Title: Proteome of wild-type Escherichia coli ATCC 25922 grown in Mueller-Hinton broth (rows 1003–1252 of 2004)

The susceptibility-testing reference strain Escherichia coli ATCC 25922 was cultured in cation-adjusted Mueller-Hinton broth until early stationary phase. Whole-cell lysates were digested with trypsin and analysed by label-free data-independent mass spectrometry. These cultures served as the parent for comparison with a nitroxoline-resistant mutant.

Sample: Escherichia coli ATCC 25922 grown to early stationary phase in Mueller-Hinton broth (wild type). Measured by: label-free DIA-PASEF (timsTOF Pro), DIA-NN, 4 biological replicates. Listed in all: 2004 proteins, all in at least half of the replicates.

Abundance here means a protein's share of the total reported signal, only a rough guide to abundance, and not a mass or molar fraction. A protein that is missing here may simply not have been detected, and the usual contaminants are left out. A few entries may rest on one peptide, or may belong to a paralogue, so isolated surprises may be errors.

1003. tsaE tRNA threonylcarbamoyladenosine biosynthesis protein TsaE [110 ppm]
1004. citF Citrate lyase alpha chain [110 ppm]
1005. yejL UPF0352 protein YejL [110 ppm]
1006. ibpA Small heat shock protein IbpA [110 ppm]
1007. thiI tRNA sulfurtransferase [110 ppm]
1008. trhP tRNA hydroxylation protein P [110 ppm]
1009. mdoD Glucans biosynthesis protein D [110 ppm]
1010. proA Gamma-glutamyl phosphate reductase [110 ppm]
1011. waaC Lipopolysaccharide heptosyltransferase 1 [110 ppm]
1012. pxpC 5-oxoprolinase subunit C [110 ppm]
1013. ubiG Ubiquinone biosynthesis O-methyltransferase [110 ppm]
1014. hemN Oxygen-independent coproporphyrinogen III oxidase [110 ppm]
1015. uup ATP-binding protein Uup [110 ppm]
1016. tyrB Aromatic-amino-acid aminotransferase [110 ppm]
1017. nemA N-ethylmaleimide reductase [110 ppm]
1018. ynfE Putative dimethyl sulfoxide reductase chain YnfE [110 ppm]
1019. queF NADPH-dependent 7-cyano-7-deazaguanine reductase [110 ppm]
1020. cheZ Protein phosphatase CheZ [110 ppm]
1021. cpoB Cell division coordinator CpoB [110 ppm]
1022. ompT Protease 7 [100 ppm]
1023. uspC Universal stress protein C [100 ppm]
1024. mdaB NADPH:quinone oxidoreductase MdaB [100 ppm]
1025. yhaJ Probable HTH-type transcriptional regulator YhaJ [100 ppm]
1026. apt Adenine phosphoribosyltransferase [100 ppm]
1027. rnk Regulator of nucleoside diphosphate kinase [100 ppm]
1028. bcsZ Endoglucanase [100 ppm]
1029. treB PTS system trehalose-specific EIIBC component [100 ppm]
1030. wecC UDP-N-acetyl-D-mannosamine dehydrogenase [100 ppm]
1031. gph Phosphoglycolate phosphatase [100 ppm]
1032. lysC Lysine-sensitive aspartokinase 3 [100 ppm]
1033. dnaA Chromosomal replication initiator protein DnaA [100 ppm]
1034. hemC Porphobilinogen deaminase [100 ppm]
1035. hycG Formate hydrogenlyase subunit 7 [100 ppm]
1036. yacL UPF0231 protein YacL [100 ppm]
1037. uvrD DNA helicase II [100 ppm]
1038. ispU Ditrans,polycis-undecaprenyl-diphosphate synthase ((2E,6E)-farnesyl-diphosphate specific) [100 ppm]
1039. purR HTH-type transcriptional repressor PurR [100 ppm]
1040. ycdY Chaperone protein YcdY [100 ppm]
1041. ftsK DNA translocase FtsK [99 ppm]
1042. allR HTH-type transcriptional repressor AllR [99 ppm]
1043. ftsE Cell division ATP-binding protein FtsE [99 ppm]
1044. yajO 1-deoxyxylulose-5-phosphate synthase YajO [98 ppm]
1045. rpoN RNA polymerase sigma-54 factor [98 ppm]
1046. ivy Inhibitor of vertebrate lysozyme [98 ppm]
1047. yegH UPF0053 protein YegH [98 ppm]
1048. ilvC Ketol-acid reductoisomerase (NADP(+)) [98 ppm]
1049. radA DNA repair protein RadA [98 ppm]
1050. waaF Lipopolysaccharide heptosyltransferase 2 [98 ppm]
1051. metJ Met repressor [98 ppm]
1052. queA S-adenosylmethionine:tRNA ribosyltransferase-isomerase [97 ppm]
1053. yfhM Alpha-2-macroglobulin [97 ppm]
1054. yqgE UPF0301 protein YqgE [97 ppm]
1055. atoC Regulatory protein AtoC [97 ppm]
1056. fucI L-fucose isomerase [96 ppm]
1057. yiiM Protein YiiM [96 ppm]
1058. rdgB dITP/XTP pyrophosphatase [96 ppm]
1059. gpmB Probable phosphoglycerate mutase GpmB [96 ppm]
1060. glcE Glycolate oxidase subunit GlcE [96 ppm]
1061. nagC DNA-binding transcriptional dual regulator NagC [95 ppm]
1062. fliM Flagellar motor switch protein FliM [95 ppm]
1063. rbbA Ribosome-associated ATPase [95 ppm]
1064. tsr Methyl-accepting chemotaxis protein I [95 ppm]
1065. cfa Cyclopropane-fatty-acyl-phospholipid synthase [95 ppm]
1066. smf Protein Smf [95 ppm]
1067. pspE Thiosulfate sulfurtransferase PspE [95 ppm]
1068. dacC D-alanyl-D-alanine carboxypeptidase DacC [94 ppm]
1069. ghrA Glyoxylate/hydroxypyruvate reductase A [94 ppm]
1070. yiiS UPF0381 protein YiiS [94 ppm]
1071. yciK Uncharacterized oxidoreductase YciK [94 ppm]
1072. murE UDP-N-acetylmuramoyl-L-alanyl-D-glutamate--2,6-diaminopimelate ligase [94 ppm]
1073. glpD Aerobic glycerol-3-phosphate dehydrogenase [94 ppm]
1074. fdnH Formate dehydrogenase, nitrate-inducible, iron-sulfur subunit [94 ppm]
1075. uvrA UvrABC system protein A [93 ppm]
1076. hchA Protein/nucleic acid deglycase 1 [93 ppm]
1077. bglX Periplasmic beta-glucosidase [93 ppm]
1078. lexA LexA repressor [93 ppm]
1079. rsgA Small ribosomal subunit biogenesis GTPase RsgA [93 ppm]
1080. glcC Glc operon transcriptional activator [93 ppm]
1081. nudF ADP-ribose pyrophosphatase [93 ppm]
1082. znuA High-affinity zinc uptake system protein ZnuA [93 ppm]
1083. manY PTS system mannose-specific EIIC component [92 ppm]
1084. dcp Dipeptidyl carboxypeptidase [92 ppm]
1085. ybdG Mechanosensing system component YbdG [92 ppm]
1086. lrhA Probable HTH-type transcriptional regulator LrhA [92 ppm]
1087. mppA Periplasmic murein peptide-binding protein MppA [91 ppm]
1088. ycbB Probable L,D-transpeptidase YcbB [91 ppm]
1089. kbp Potassium binding protein Kbp [90 ppm]
1090. copA Copper-exporting P-type ATPase [90 ppm]
1091. rob Right origin-binding protein [90 ppm]
1092. ybjD Uncharacterized protein YbjD [89 ppm]
1093. ynbB Uncharacterized protein YnbB [89 ppm]
1094. sixA Phosphohistidine phosphatase SixA [88 ppm]
1095. fhlA Formate hydrogenlyase transcriptional activator FhlA [88 ppm]
1096. mdoH Glucans biosynthesis glucosyltransferase H [88 ppm]
1097. ycbZ Putative Lon protease homolog [88 ppm]
1098. ilvB Acetolactate synthase isozyme 1 large subunit [88 ppm]
1099. pncC Nicotinamide-nucleotide amidohydrolase PncC [88 ppm]
1100. ubiI 2-octaprenylphenol hydroxylase [87 ppm]
1101. yciH Uncharacterized protein YciH [87 ppm]
1102. nanR HTH-type transcriptional repressor NanR [87 ppm]
1103. hyfG Hydrogenase-4 component G [87 ppm]
1104. fliN Flagellar motor switch protein FliN [87 ppm]
1105. truB tRNA pseudouridine synthase B [86 ppm]
1106. fhuA Ferrichrome outer membrane transporter/phage receptor [86 ppm]
1107. dnaB Replicative DNA helicase DnaB [86 ppm]
1108. folB Dihydroneopterin aldolase [86 ppm]
1109. ybeL Uncharacterized protein YbeL [86 ppm]
1110. yjeI Uncharacterized protein YjeI [86 ppm]
1111. fadJ Fatty acid oxidation complex subunit alpha [86 ppm]
1112. insG Transposase InsG for insertion sequence element IS4 [86 ppm, detected in 2 of 4]
1113. era GTPase Era [86 ppm]
1114. hmp Flavohemoprotein [85 ppm]
1115. nikA Nickel-binding periplasmic protein [85 ppm]
1116. exbD Biopolymer transport protein ExbD [85 ppm]
1117. yfeC Uncharacterized protein YfeC [85 ppm]
1118. fecA Fe(3+) dicitrate transport protein FecA [85 ppm]
1119. yjdM Protein YjdM [85 ppm]
1120. hisD Histidinol dehydrogenase [85 ppm]
1121. ispD 2-C-methyl-D-erythritol 4-phosphate cytidylyltransferase [85 ppm]
1122. clsA Cardiolipin synthase A [85 ppm]
1123. gltL Glutamate/aspartate import ATP-binding protein GltL [84 ppm]
1124. hybA Hydrogenase-2 operon protein HybA [84 ppm]
1125. sppA Protease 4 [84 ppm]
1126. aas Bifunctional protein Aas [84 ppm]
1127. yqeF Probable acetyl-CoA acetyltransferase [84 ppm]
1128. yjgR Uncharacterized protein YjgR [84 ppm]
1129. ugpQ Glycerophosphodiester phosphodiesterase, cytoplasmic [84 ppm]
1130. rlmN Dual-specificity RNA methyltransferase RlmN [84 ppm]
1131. nirB Nitrite reductase (NADH) large subunit [84 ppm]
1132. yeaO Uncharacterized protein YeaO [84 ppm]
1133. ispA Farnesyl diphosphate synthase [84 ppm]
1134. ycjX Ras-like GTPase YcjX [84 ppm]
1135. ygiF Inorganic triphosphatase [83 ppm]
1136. cysG Siroheme synthase [83 ppm]
1137. sufB Iron-sulfur cluster assembly protein SufB [83 ppm]
1138. efeB Deferrochelatase [83 ppm]
1139. yhhW Quercetin 2,3-dioxygenase [83 ppm]
1140. yceD Large ribosomal RNA subunit accumulation protein YceD [83 ppm]
1141. ytfJ Uncharacterized protein YtfJ [82 ppm]
1142. fnr Fumarate and nitrate reduction regulatory protein [82 ppm]
1143. truA tRNA pseudouridine synthase A [82 ppm]
1144. ycbJ Uncharacterized protein YcbJ [82 ppm]
1145. ptsG PTS system glucose-specific EIICB component [82 ppm]
1146. anmK Anhydro-N-acetylmuramic acid kinase [82 ppm]
1147. bcsC Cellulose synthase operon protein C [82 ppm]
1148. cdh CDP-diacylglycerol pyrophosphatase [82 ppm]
1149. yciO Uncharacterized protein YciO [81 ppm]
1150. gltK Glutamate/aspartate import permease protein GltK [81 ppm]
1151. yoaB RutC family protein YoaB [81 ppm]
1152. kdpD Sensor protein KdpD [81 ppm]
1153. dppA Dipeptide-binding protein [81 ppm]
1154. pal Peptidoglycan-associated lipoprotein [81 ppm]
1155. epd D-erythrose-4-phosphate dehydrogenase [80 ppm]
1156. holA DNA polymerase III subunit delta [80 ppm]
1157. pssA CDP-diacylglycerol--serine O-phosphatidyltransferase PssA [80 ppm]
1158. yihX Alpha-D-glucose 1-phosphate phosphatase YihX [80 ppm]
1159. yqfB N(4)-acetylcytidine amidohydrolase [80 ppm]
1160. uvrY Response regulator UvrY [79 ppm]
1161. edd Phosphogluconate dehydratase [78 ppm]
1162. modE DNA-binding transcriptional dual regulator ModE [78 ppm]
1163. secE Protein translocase subunit SecE [78 ppm]
1164. argP HTH-type transcriptional regulator ArgP [78 ppm]
1165. miaA tRNA dimethylallyltransferase [78 ppm]
1166. allB Allantoinase [78 ppm, detected in 2 of 4]
1167. mutH DNA mismatch repair protein MutH [78 ppm]
1168. trpE Anthranilate synthase component 1 [78 ppm]
1169. rimO Ribosomal protein uS12 methylthiotransferase RimO [77 ppm]
1170. yjhP Uncharacterized protein YjhP [77 ppm]
1171. aroH Phospho-2-dehydro-3-deoxyheptonate aldolase, Trp-sensitive [77 ppm]
1172. eutM Bacterial microcompartment shell protein EutM [77 ppm]
1173. ybcJ Putative RNA-binding protein YbcJ [77 ppm]
1174. lhr Lhr helicase/uracil glycosylase [77 ppm]
1175. agaV N-acetylgalactosamine-specific phosphotransferase enzyme IIB component 2 [76 ppm]
1176. gatR Putative galactitol utilization operon repressor [76 ppm]
1177. rlmM Ribosomal RNA large subunit methyltransferase M [76 ppm]
1178. yecJ Uncharacterized protein YecJ [76 ppm]
1179. fetA Probable iron export ATP-binding protein FetA [76 ppm]
1180. sdaB L-serine dehydratase 2 [75 ppm]
1181. yccF Inner membrane protein YccF [75 ppm]
1182. dgoR Galactonate operon transcriptional repressor [75 ppm]
1183. nuoM NADH-quinone oxidoreductase subunit M [75 ppm]
1184. malY Protein MalY [75 ppm]
1185. ybfF Esterase YbfF [75 ppm]
1186. iscU Iron-sulfur cluster assembly scaffold protein IscU [75 ppm]
1187. dnaE DNA polymerase III subunit alpha [75 ppm]
1188. uxaB Altronate oxidoreductase [75 ppm]
1189. rspA Starvation-sensing protein RspA [74 ppm]
1190. fepC Ferric enterobactin transport ATP-binding protein FepC [74 ppm]
1191. msrB Peptide methionine sulfoxide reductase MsrB [74 ppm]
1192. nudJ Phosphatase NudJ [73 ppm]
1193. dapE Succinyl-diaminopimelate desuccinylase [73 ppm]
1194. yciC UPF0259 membrane protein YciC [73 ppm]
1195. argR Arginine repressor [73 ppm]
1196. metE 5-methyltetrahydropteroyltriglutamate--homocysteine methyltransferase [73 ppm]
1197. ampD 1,6-anhydro-N-acetylmuramyl-L-alanine amidase AmpD [73 ppm]
1198. yecD Isochorismatase family protein YecD [73 ppm]
1199. glnE Bifunctional glutamine synthetase adenylyltransferase/adenylyl-removing enzyme [73 ppm]
1200. mazG Nucleoside triphosphate pyrophosphohydrolase [73 ppm]
1201. yfaY NMN amidohydrolase-like protein YfaY [72 ppm]
1202. yhjJ Protein YhjJ [72 ppm]
1203. mipA MltA-interacting protein [72 ppm]
1204. yafJ Putative glutamine amidotransferase YafJ [72 ppm]
1205. rna Ribonuclease I [72 ppm]
1206. narG Respiratory nitrate reductase 1 alpha chain [72 ppm]
1207. selB Selenocysteine-specific elongation factor [72 ppm]
1208. ybfE Uncharacterized protein YbfE [72 ppm]
1209. plsC 1-acyl-sn-glycerol-3-phosphate acyltransferase [72 ppm]
1210. oppD Oligopeptide transport ATP-binding protein OppD [72 ppm]
1211. tusE Sulfurtransferase TusE [71 ppm]
1212. yqjI Transcriptional regulator YqjI [71 ppm]
1213. nudE ADP compounds hydrolase NudE [71 ppm]
1214. flgH Flagellar L-ring protein [71 ppm]
1215. thiG Thiazole synthase [71 ppm]
1216. rbsK Ribokinase [71 ppm]
1217. dcuA C4-dicarboxylate transporter DcuA [70 ppm]
1218. yjjX Inosine/xanthosine triphosphatase [70 ppm]
1219. sufC Probable ATP-dependent transporter SufC [70 ppm]
1220. ynfG Probable anaerobic dimethyl sulfoxide reductase chain YnfG [70 ppm]
1221. hpf Ribosome hibernation promoting factor [70 ppm]
1222. emtA Endo-type membrane-bound lytic murein transglycosylase A [69 ppm]
1223. cysM Cysteine synthase B [69 ppm]
1224. mtfA Mlc titration factor A [69 ppm]
1225. hycI Hydrogenase 3 maturation protease [69 ppm]
1226. tcyN L-cystine transport system ATP-binding protein TcyN [69 ppm]
1227. dkgB Methylglyoxal reductase DkgB [68 ppm]
1228. fabR HTH-type transcriptional repressor FabR [68 ppm]
1229. iscR HTH-type transcriptional regulator IscR [68 ppm]
1230. glnP Glutamine transport system permease protein GlnP [68 ppm]
1231. dgt Deoxyguanosinetriphosphate triphosphohydrolase [68 ppm]
1232. thiB Thiamine-binding periplasmic protein [67 ppm]
1233. rsmG Ribosomal RNA small subunit methyltransferase G [67 ppm]
1234. dnaT Replication restart protein DnaT [67 ppm]
1235. lpxD UDP-3-O-(3-hydroxymyristoyl)glucosamine N-acyltransferase [67 ppm]
1236. ybeY Endoribonuclease YbeY [67 ppm]
1237. dnaX DNA polymerase III subunit tau [67 ppm]
1238. cheA Chemotaxis protein CheA [67 ppm]
1239. paeA Polyamine export protein [66 ppm]
1240. cmoA Carboxy-S-adenosyl-L-methionine synthase [66 ppm]
1241. fadE Acyl-coenzyme A dehydrogenase [66 ppm]
1242. agaR Putative aga operon transcriptional repressor [66 ppm]
1243. rsmI Ribosomal RNA small subunit methyltransferase I [66 ppm]
1244. murQ N-acetylmuramic acid 6-phosphate etherase [66 ppm]
1245. msrC Free methionine-R-sulfoxide reductase [66 ppm]
1246. selA L-seryl-tRNA(Sec) selenium transferase [65 ppm]
1247. purN Phosphoribosylglycinamide formyltransferase [65 ppm]
1248. ghxP Guanine/hypoxanthine permease GhxP [65 ppm]
1249. rlhA 23S rRNA 5-hydroxycytidine C2501 synthase [65 ppm]
1250. ycjW Uncharacterized HTH-type transcriptional regulator YcjW [65 ppm]
1251. napA Periplasmic nitrate reductase [65 ppm]
1252. creA Protein CreA [65 ppm]